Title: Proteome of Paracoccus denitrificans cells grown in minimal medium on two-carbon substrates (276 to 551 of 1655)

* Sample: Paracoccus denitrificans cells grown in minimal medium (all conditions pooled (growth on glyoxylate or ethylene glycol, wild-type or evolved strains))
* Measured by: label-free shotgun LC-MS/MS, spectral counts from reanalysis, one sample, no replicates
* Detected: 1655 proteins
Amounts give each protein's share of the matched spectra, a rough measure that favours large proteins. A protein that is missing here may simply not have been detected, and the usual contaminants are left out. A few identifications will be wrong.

276. Pden_2610 – TonB-dependent receptor [A1B5A3]	0.093%
277. Pden_2338 – 4-aminobutyrate aminotransferase apoenzyme [A1B4I5]	0.093%
278. clpB – Chaperone protein ClpB [A1AY35]	0.093%
279. hpa/tpa – Hypotaurine/taurine--pyruvate aminotransferase [A1B9Z3]	0.093%
280. Pden_2005 – AMP-dependent synthetase and ligase [A1B3K3]	0.091%
281. Pden_3692 – PhoH-like protein [A1B8B5]	0.091%
282. Pden_1355 – Methionine synthase (B12-independent) [A1B1R3]	0.091%
283. Pden_1729 – Alanine dehydrogenase [A1B2T2]	0.091%
284. accD – Acetyl-coenzyme A carboxylase carboxyl transferase subunit beta [A1B3I5]	0.091%
285. Pden_2552 – 3-hydroxyacyl-CoA dehydrogenase [A1B545]	0.091%
286. Pden_4127 – Nif-specific regulatory protein [A1B9J7]	0.091%
287. Pden_2143 – serine-type D-Ala-D-Ala carboxypeptidase [A1B3Z1]	0.091%
288. leuC – 3-isopropylmalate dehydratase large subunit [A1B513]	0.091%
289. fhs1 – Formate--tetrahydrofolate ligase [A1B1M8]	0.088%
290. purU – Formyltetrahydrofolate deformylase [A1B5A6]	0.088%
291. Pden_1251 – ABC transporter related protein [A1B1G2]	0.088%
292. Pden_4378 – Ribonucleoside-diphosphate reductase subunit beta [A1BA98]	0.088%
293. Pden_0057 – SPFH domain, Band 7 family protein [A1AY30]	0.088%
294. uvrA – UvrABC system protein A [A1B4A0]	0.088%
295. rpsN – Small ribosomal subunit protein uS14 [A1B040]	0.088%
296. rpsJ – Small ribosomal subunit protein uS10 [A1B026]	0.088%
297. rpsI – Small ribosomal subunit protein uS9 [A1B6B0]	0.088%
298. Pden_3806 – Single-stranded DNA-binding protein [A1B8M8]	0.088%
299. Pden_1405 – Biopolymer transporter ExbB [A1B1W2]	0.085%
300. Pden_1259 – Periplasmic solute binding protein [A1B1H0]	0.085%
301. Pden_4513 – enoyl-CoA hydratase [A1BAN3]	0.085%
302. Pden_1717 – Amino acid/amide ABC transporter substrate-binding protein, HAAT family [A1B2S0]	0.085%
303. glgC – Glucose-1-phosphate adenylyltransferase [A1BAE7]	0.085%
304. lepA – Elongation factor 4 [A1BAD7]	0.085%
305. guaA – GMP synthase [glutamine-hydrolyzing] [A1B8B9]	0.085%
306. Pden_3678 – Homoserine dehydrogenase [A1B8A1]	0.085%
307. Pden_1995 – HemY domain protein [A1B3J3]	0.085%
308. Pden_0631 – 3-mercaptopyruvate sulfurtransferase [A1AZP9]	0.085%
309. Pden_2913 – Cobyrinic acid a,c-diamide synthase [A1B653]	0.085%
310. Pden_1719 – AMP-dependent synthetase and ligase [A1B2S2]	0.085%
311. Pden_2964 – Two component, sigma54 specific, transcriptional regulator, Fis family [A1B6A4]	0.085%
312. Pden_1525 – site-specific DNA-methyltransferase (adenine-specific) [A1B281]	0.085%
313. Pden_1748 – MltA-interacting MipA family protein [A1B2V1]	0.085%
314. ahcY – Adenosylhomocysteinase [A1B5H5]	0.085%
315. Pden_2204 – Uncharacterized protein [A1B452]	0.083%
316. Pden_4745 – Sel1 domain protein repeat-containing protein [A1BBB2]	0.083%
317. clpX – ATP-dependent Clp protease ATP-binding subunit ClpX [A1B1H7]	0.083%
318. coaD – Phosphopantetheine adenylyltransferase [A1BAJ6]	0.083%
319. rpsO – Small ribosomal subunit protein uS15 [A1B5Q0]	0.083%
320. Pden_2531 – Cobalamin biosynthesis protein CobW [A1B524]	0.083%
321. Pden_0507 – Chaperone DnaJ domain protein [A1AZC5]	0.083%
322. Pden_3555 – Capsule polysaccharide biosynthesis [A1B7Y1]	0.083%
323. Pden_1362 – Periplasmic binding protein [A1B1R9]	0.083%
324. Pden_3557 – DegT/DnrJ/EryC1/StrS aminotransferase [A1B7Y3]	0.083%
325. Pden_4423 – phosphoglucomutase (alpha-D-glucose-1,6-bisphosphate-dependent) [A1BAE3]	0.083%
326. hisC – Histidinol-phosphate aminotransferase [Q51687]	0.083%
327. Pden_2782 – Histone family protein nucleoid-structuring protein H-NS [A1B5S2]	0.083%
328. Pden_0616 – Bacterioferritin [A1AZN4]	0.083%
329. Pden_2306 – Cytochrome b [A1B4F3]	0.083%
330. Pden_1780 – Efflux transporter, RND family, MFP subunit [A1B2Y3]	0.08%
331. Pden_4801 – Phenylacetate-coenzyme A ligase [A1BBG8]	0.08%
332. Pden_2692 – Mammalian cell entry related domain protein [A1B5I5]	0.08%
333. Pden_1258 – ABC transporter related protein [A1B1G9]	0.08%
334. lexA – LexA repressor [A1B3Z0]	0.08%
335. argB – Acetylglutamate kinase [A1B0E7]	0.08%
336. ppk – Polyphosphate kinase [A1B1L3]	0.08%
337. Pden_2090 – AIPR protein [A1B3T8]	0.08%
338. gatA – Glutamyl-tRNA(Gln) amidotransferase subunit A [A1AZJ4]	0.08%
339. Pden_5028 – Sulfotransferase domain-containing protein [A1BC44]	0.078%
340. napA – Periplasmic nitrate reductase [A1BB88]	0.078%
341. Pden_2729 – Peptidase M23B [A1B5L9]	0.078%
342. Pden_4521 – DUF2125 domain-containing protein [A1BAP1]	0.078%
343. argH – Argininosuccinate lyase [A1B3M0]	0.078%
344. Pden_1651 – Enoyl-[acyl-carrier-protein] reductase [A1B2K4]	0.078%
345. hrcA – Heat-inducible transcription repressor HrcA [A1AXY2]	0.078%
346. Pden_1676 – 5-dehydro-2-deoxygluconokinase [A1B2M9]	0.078%
347. Pden_3873 – Crotonyl-CoA reductase [A1B8U5]	0.078%
348. dxs – 1-deoxy-D-xylulose-5-phosphate synthase [A1AZ20]	0.078%
349. Pden_4416 – Succinate semialdehyde dehydrogenase [A1BAD6]	0.078%
350. Pden_4429 – Alpha-1,4 glucan phosphorylase [A1BAE9]	0.078%
351. Pden_1306 – Cobyrinic acid a,c-diamide synthase [A1B1L7]	0.078%
352. Pden_0832 – ABC transporter related protein [A1B0A0]	0.078%
353. Pden_3795 – Chitooligosaccharide deacetylase [A1B8L7]	0.078%
354. rplT – Large ribosomal subunit protein bL20 [A1B4C1]	0.078%
355. Pden_3700 – Metal-dependent carboxypeptidase [A1B8C3]	0.078%
356. Pden_1348 – 2-methylcitrate dehydratase [A1B1Q8]	0.078%
357. Pden_3681 – Methylmalonyl-CoA mutase [A1B8A4]	0.078%
358. Pden_2258 – DUF1013 domain-containing protein [A1B4A6]	0.078%
359. Pden_1996 – Phage tail protein [A1B3J4]	0.075%
360. Pden_4404 – Uncharacterized protein UPF0065 [A1BAC4]	0.075%
361. rplV – Large ribosomal subunit protein uL22 [A1B032]	0.075%
362. Pden_1667 – ABC transporter related protein [A1B2M0]	0.075%
363. Pden_3930 – Amino acid/amide ABC transporter ATP-binding protein 2, HAAT family [A1B902]	0.075%
364. atpH – ATP synthase subunit delta [A1B8N7]	0.075%
365. Pden_0581 – Iron-sulfur cluster carrier protein [A1AZJ9]	0.075%
366. groES – Co-chaperonin GroES [A1BAV5]	0.075%
367. Pden_3587 – Outer membrane protein beta-barrel domain-containing protein [A1B811]	0.075%
368. Pden_0566 – L-erythro-3-methylmalyl-CoA dehydratase [A1AZI4]	0.075%
369. Pden_4820 – AMP-dependent synthetase and ligase [A1BBI7]	0.075%
370. Pden_3673 – Aminopyrimidine aminohydrolase [A1B896]	0.075%
371. Pden_3669 – NADPH-glutathione reductase [A1B892]	0.072%
372. rplR – Large ribosomal subunit protein uL18 [A1B043]	0.072%
373. adk – Adenylate kinase [A1B049]	0.072%
374. Pden_2185 – Glycoside hydrolase, family 25 [A1B433]	0.072%
375. Pden_4447 – Extracellular solute-binding protein, family 1 [A1BAG7]	0.072%
376. Pden_2663 – Acetyl-CoA acetyltransferase [A1B5F6]	0.072%
377. purF – Amidophosphoribosyltransferase [A1B911]	0.072%
378. mreB – Cell shape-determining protein MreB [A1B9A4]	0.072%
379. Pden_1354 – DUF1852 domain-containing protein [A1B1R2]	0.072%
380. Pden_4129 – DNA-binding transcriptional regulator NtrC [A1B9J9]	0.072%
381. rpsT – Small ribosomal subunit protein bS20 [A1BAN4]	0.07%
382. Pden_4474 – Polymer-forming cytoskeletal protein [A1BAJ4]	0.07%
383. Pden_4047 – NAD(P) transhydrogenase subunit beta [A1B9B9]	0.07%
384. apt – Adenine phosphoribosyltransferase [A1B843]	0.07%
385. Pden_4824 – Phosphoglucomutase/phosphomannomutase alpha/beta/alpha domain I [A1BBJ1]	0.07%
386. Pden_1769 – 3-oxoacyl-[acyl-carrier-protein] reductase [A1B2X2]	0.07%
387. pyrE – Orotate phosphoribosyltransferase [A1BAI8]	0.07%
388. Pden_1395 – Aminotransferase, class V [A1B1V2]	0.07%
389. tal – Probable transaldolase [A1B4Z2]	0.07%
390. clpP – ATP-dependent Clp protease proteolytic subunit [A1AXZ0]	0.07%
391. Pden_2152 – Extracellular solute-binding protein, family 1 [A1B400]	0.07%
392. Pden_5027 – CDP-glycerol:poly(Glycerophosphate) glycerophosphotransferase [A1BC43]	0.07%
393. Pden_0899 – Parvulin-like PPIase [A1B0G6]	0.07%
394. Pden_2191 – Cobaltochelatase subunit CobT [A1B439]	0.07%
395. Pden_0846 – Lipopolysaccharide biosynthesis [A1B0B4]	0.07%
396. Pden_2912 – Replication protein, putative [A1B652]	0.07%
397. Pden_4190 – sn-glycerol-3-phosphate-binding periplasmic protein UgpB [A1B9R0]	0.07%
398. hemC – Porphobilinogen deaminase [A1B853]	0.07%
399. mltG – Endolytic murein transglycosylase [A1B643]	0.07%
400. Pden_2031 – Octaprenyl diphosphate synthase [A1B3M9]	0.07%
401. purL – Phosphoribosylformylglycinamidine synthase subunit PurL [A1B943]	0.07%
402. hflX – GTPase HflX [A1B9J3]	0.07%
403. Pden_3861 – Pyridoxal-5'-phosphate-dependent enzyme, beta subunit [A1B8T3]	0.07%
404. Pden_2243 – NADH-quinone oxidoreductase subunit F [A1B491]	0.07%
405. Pden_2705 – Carbonic anhydrase [A1B5J5]	0.067%
406. Pden_3840 – ParB/Sulfiredoxin domain-containing protein [A1B8R2]	0.067%
407. Pden_2133 – Putative peptidyl-prolyl cis-trans isomerase [A1B3Y1]	0.067%
408. Pden_1668 – ABC transporter related protein [A1B2M1]	0.067%
409. hpf – Ribosome hibernation promoting factor [A1B597]	0.067%
410. rpmC – Large ribosomal subunit protein uL29 [A1B035]	0.067%
411. hslU – ATP-dependent protease ATPase subunit HslU [A1B5T0]	0.067%
412. Pden_2948 – Antifreeze protein, type I [A1B688]	0.067%
413. Pden_1797 – Sulfate ABC transporter, ATPase subunit [A1B300]	0.067%
414. Pden_2882 – 5'-Nucleotidase domain protein [A1B622]	0.067%
415. Pden_2554 – Dihydroorotase [A1B547]	0.067%
416. Pden_0658 – ferredoxin--NADP(+) reductase [A1AZS6]	0.067%
417. Pden_0308 – Uncharacterized protein UPF0065 [A1AYS8]	0.067%
418. Pden_1816 – Penicillin-binding protein 1A [A1B319]	0.067%
419. Pden_4100 – Lipoprotein [A1B9H2]	0.067%
420. parE – DNA topoisomerase 4 subunit B [A1B339]	0.067%
421. Pden_1389 – Alcohol dehydrogenase, zinc-binding domain protein [A1B1U6]	0.067%
422. ndk – Nucleoside diphosphate kinase [A1B2U9]	0.067%
423. Pden_3963 – Cysteine desulfurase [A1B935]	0.065%
424. gatB – Aspartyl/glutamyl-tRNA(Asn/Gln) amidotransferase subunit B [A1B3C9]	0.065%
425. Pden_4075 – L-lactate dehydrogenase (Cytochrome) [A1B9E7]	0.065%
426. amn – AMP nucleosidase [A1AZ24]	0.065%
427. Pden_2193 – Peptidase M24 [A1B441]	0.065%
428. Pden_0927 – Deoxyguanosinetriphosphate triphosphohydrolase-like protein [A1B0J4]	0.065%
429. Pden_4510 – 2-octaprenylphenol hydroxylase [A1BAN0]	0.065%
430. Pden_1944 – Peptidyl-dipeptidase Dcp, Metallo peptidase, MEROPS family M03A [A1B3E3]	0.065%
431. Pden_1252 – Glutathione import ATP-binding protein GsiA [A1B1G3]	0.065%
432. Pden_3688 – Propionyl-CoA carboxylase beta chain [A1B8B1]	0.065%
433. nrdR – Transcriptional repressor NrdR [A1B2B8]	0.065%
434. Pden_0786 – Transcriptional regulator, LuxR family [A1B054]	0.065%
435. prfB – Peptide chain release factor 2 [A1B318]	0.065%
436. Pden_2374 – Two component transcriptional regulator, winged helix family [A1B4M0]	0.065%
437. Pden_2314 – ABC-type transport auxiliary lipoprotein component domain-containing protein [A1B4G1]	0.065%
438. Pden_5095 – Amino acid/amide ABC transporter substrate-binding protein, HAAT family [A1BCB1]	0.065%
439. Pden_4822 – Short-chain dehydrogenase/reductase SDR [A1BBI9]	0.065%
440. Pden_0648 – cysteine-S-conjugate beta-lyase [A1AZR6]	0.065%
441. pncB – Nicotinate phosphoribosyltransferase [A1B0C0]	0.065%
442. atpF – ATP synthase subunit b [A1B616]	0.065%
443. proA – Gamma-glutamyl phosphate reductase [A1BAM3]	0.062%
444. Pden_2776 – Mucoidy inhibitor MuiA family protein [A1B5R6]	0.062%
445. lpxD – UDP-3-O-acylglucosamine N-acyltransferase [A1B1F2]	0.062%
446. accA – Acetyl-coenzyme A carboxylase carboxyl transferase subunit alpha [A1B4I6]	0.062%
447. Pden_2845 – Glutamate--cysteine ligase [A1B5Y5]	0.062%
448. Pden_4708 – Glyoxalase/bleomycin resistance protein/dioxygenase [A1BB75]	0.062%
449. Pden_0794 – L-asparagine ABC transporter membrane protein / L-glutamine ABC transporter membrane protein / L-glutamate ABC transporter membrane protein / L-aspartate ABC transporter membrane protein [A1B062]	0.062%
450. gltX2 – Glutamate--tRNA ligase 2 [A1B8E0]	0.062%
451. Pden_1684 – Monosaccharide ABC transporter substrate-binding protein, CUT2 family [A1B2N7]	0.062%
452. Pden_2956 – Carboxynorspermidine/carboxyspermidine decarboxylase [A1B696]	0.062%
453. Pden_2299 – 3-deoxy-manno-octulosonate cytidylyltransferase [A1B4E6]	0.062%
454. Pden_2033 – peptidoglycan glycosyltransferase [A1B3N1]	0.062%
455. Pden_0633 – Thiamine pyrophosphate enzyme TPP binding domain protein [A1AZQ1]	0.062%
456. gpt – Xanthine-guanine phosphoribosyltransferase [A1B0C3]	0.062%
457. Pden_0716 – Amino acid ABC transporter substrate-binding protein, PAAT family [A1AZY4]	0.062%
458. Pden_0957 – Polyhydroxyalkanoate depolymerase, intracellular [A1B0M4]	0.062%
459. Pden_2532 – Cobaltochelatase CobN subunit [A1B525]	0.062%
460. mfd – Transcription-repair-coupling factor [A1B8N3]	0.062%
461. Pden_5029 – XcbB/CpsF family capsular polysaccharide biosynthesis protein [A1BC45]	0.062%
462. Pden_0052 – Amino acid/amide ABC transporter substrate-binding protein, HAAT family [A1AY25]	0.06%
463. hisD – Histidinol dehydrogenase [A1B3F7]	0.06%
464. Pden_2958 – Transcriptional regulator, BadM/Rrf2 family [A1B698]	0.06%
465. Pden_2309 – Peptidase S49 [A1B4F6]	0.06%
466. Pden_0505 – Mannose-binding protein / fructose-binding protein / ribose-binding protein [A1AZC3]	0.06%
467. lptD – LPS-assembly protein LptD [A1B0G7]	0.06%
468. Pden_2781 – Photosynthetic apparatus regulatory protein RegA [A1B5S1]	0.06%
469. Pden_0609 – Glutathione import ATP-binding protein GsiA [A1AZM7]	0.06%
470. tolB – Tol-Pal system protein TolB [A1AZV4]	0.06%
471. Pden_3898 – Aldehyde dehydrogenase (NAD(+)) [A1B8X0]	0.06%
472. rlmN – Dual-specificity RNA methyltransferase RlmN [A1B4Z8]	0.06%
473. aroB – 3-dehydroquinate synthase [A1B1J4]	0.06%
474. zwf – Glucose-6-phosphate 1-dehydrogenase [A1B3F0]	0.06%
475. secD – Protein translocase subunit SecD [A1B1X3]	0.06%
476. rpoH – RNA polymerase sigma factor RpoH [A1B464]	0.06%
477. Pden_4430 – Probable nicotinate-nucleotide pyrophosphorylase [carboxylating] [A1BAF0]	0.06%
478. Pden_4757 – 2-oxoisovalerate dehydrogenase subunit alpha [A1BBC4]	0.06%
479. pyrB – Aspartate carbamoyltransferase catalytic subunit [A1B548]	0.06%
480. plsX – Phosphate acyltransferase [A1B363]	0.06%
481. smc – Chromosome partition protein Smc [A1B5M8]	0.057%
482. Pden_1240 – Peptidoglycan-binding domain 1 protein [A1B1F1]	0.057%
483. Pden_2150 – Binding-protein-dependent transport systems inner membrane component [A1B3Z8]	0.057%
484. Pden_3706 – Amino acid ABC transporter ATP-binding protein, PAAT family [A1B8C9]	0.057%
485. Pden_0512 – Sarcosine oxidase subunit beta [A1AZD0]	0.057%
486. Pden_4066 – ABC transporter related protein [A1B9D8]	0.057%
487. Pden_1850 – Putative transcriptional regulator, Crp/Fnr family [A1B353]	0.057%
488. Pden_1825 – Transcriptional regulator, CarD family [A1B328]	0.057%
489. Pden_0910 – Uncharacterized protein [A1B0H7]	0.057%
490. Pden_3553 – NAD-dependent epimerase/dehydratase [A1B7X9]	0.057%
491. Pden_2868 – 3-methylmercaptopropionyl-CoA dehydrogenase [A1B608]	0.057%
492. prfC – Peptide chain release factor 3 [A1B0I9]	0.057%
493. Pden_2014 – ABC transporter related protein [A1B3L2]	0.057%
494. Pden_4715 – TRAP dicarboxylate transporter, DctP subunit [A1BB82]	0.057%
495. Pden_2372 – Exodeoxyribonuclease III Xth [A1B4L8]	0.057%
496. Pden_0197 – 3-hydroxyacyl-CoA dehydrogenase [A1AYG9]	0.057%
497. Pden_2263 – DNA-binding protein [A1B4B1]	0.057%
498. Pden_4062 – Citramalate synthase [A1B9D4]	0.057%
499. selD – Selenide, water dikinase [A1B5L3]	0.057%
500. Pden_1865 – 2-deoxycytidine 5-triphosphate deaminase [A1B368]	0.057%
501. Pden_0829 – Extracellular solute-binding protein, family 1 [A1B097]	0.057%
502. Pden_0541 – Pyruvate, phosphate dikinase [A1AZF9]	0.057%
503. mutS – DNA mismatch repair protein MutS [A1B095]	0.057%
504. Pden_2126 – Capsule polysaccharide export protein-like protein [A1B3X4]	0.057%
505. rnd – Ribonuclease D [A1B391]	0.054%
506. glmM – Phosphoglucosamine mutase [A1AZG3]	0.054%
507. Pden_2691 – ABC-type transport auxiliary lipoprotein component domain-containing protein [A1B5I4]	0.054%
508. trpS – Tryptophan--tRNA ligase [A1B925]	0.054%
509. Pden_2105 – Transcriptional regulator, GntR family [A1B3V3]	0.054%
510. dnaA – Chromosomal replication initiator protein DnaA [A1B5X3]	0.054%
511. Pden_4322 – Metalloprotease TldD [A1BA42]	0.054%
512. Pden_4244 – Asparaginase [A1B9W4]	0.054%
513. Pden_1400 – GTP pyrophosphokinase rsh [A1B1V7]	0.054%
514. Pden_0490 – Glutamate synthase (NADPH) small subunit [A1AZA8]	0.054%
515. Pden_1382 – Probable periplasmic serine endoprotease DegP-like [A1B1T9]	0.054%
516. Pden_0798 – Probable branched-chain-amino-acid aminotransferase [A1B066]	0.054%
517. Pden_0042 – hydroxymethylpyrimidine kinase [A1AY15]	0.054%
518. rplX – Large ribosomal subunit protein uL24 [A1B038]	0.054%
519. Pden_0721 – Patatin [A1AZY9]	0.054%
520. Pden_4817 – TRAP dicarboxylate transporter, DctP subunit [A1BBI4]	0.054%
521. rsmI – Ribosomal RNA small subunit methyltransferase I [A1B930]	0.054%
522. Pden_0420 – Signal peptidase I [A1AZ40]	0.054%
523. dld – Quinone-dependent D-lactate dehydrogenase [A1B668]	0.054%
524. hemH – Ferrochelatase [A1B576]	0.054%
525. murA – UDP-N-acetylglucosamine 1-carboxyvinyltransferase [A1B3F9]	0.054%
526. murF – UDP-N-acetylmuramoyl-tripeptide--D-alanyl-D-alanine ligase [A1AZK5]	0.054%
527. rplJ – Large ribosomal subunit protein uL10 [A1B013]	0.052%
528. argD – Acetylornithine aminotransferase [A1B3N9]	0.052%
529. metK – S-adenosylmethionine synthase [A1B374]	0.052%
530. kynU – Kynureninase [A1B5B3]	0.052%
531. coaBC – Coenzyme A biosynthesis bifunctional protein CoaBC [A1B934]	0.052%
532. Pden_0028 – MSP domain-containing protein [A1AY01]	0.052%
533. Pden_1931 – Translation initiation factor 2 [A1B3D0]	0.052%
534. infA – Translation initiation factor IF-1 [A1B2Z3]	0.052%
535. Pden_1823 – Peptidase M20 [A1B326]	0.052%
536. Pden_3231 – Putative transcriptional regulator, IclR family [A1B718]	0.052%
537. Pden_1649 – 3-hydroxyacyl-[acyl-carrier-protein] dehydratase FabA [A1B2K2]	0.052%
538. rpmI – Large ribosomal subunit protein bL35 [A1B4C2]	0.052%
539. Pden_4792 – 3-hydroxyacyl-CoA dehydrogenase [A1BBF9]	0.052%
540. Pden_2393 – 6-phosphogluconate dehydrogenase, decarboxylating [A1B4N7]	0.052%
541. Pden_4469 – Replicative DNA helicase [A1BAI9]	0.052%
542. argF – Ornithine carbamoyltransferase [A1B3N7]	0.052%
543. secB – Protein-export protein SecB [A1B5S4]	0.052%
544. Pden_1804 – ABC transporter related protein [A1B307]	0.052%
545. Pden_1315 – Glucans biosynthesis glucosyltransferase H [A1B1M6]	0.052%
546. der – GTPase Der [A1B4S0]	0.052%
547. Pden_3554 – Asparagine synthetase domain-containing protein [A1B7Y0]	0.052%
548. Pden_1294 – Glycosyltransferase 61 catalytic domain-containing protein [A1B1K5]	0.052%
549. Pden_1273 – Lipid A biosynthesis acyltransferase [A1B1I4]	0.052%
550. dapB – 4-hydroxy-tetrahydrodipicolinate reductase [A1B5T8]	0.052%
551. Pden_2755 – aldehyde dehydrogenase (NAD(+)) [A1B5P5]	0.052%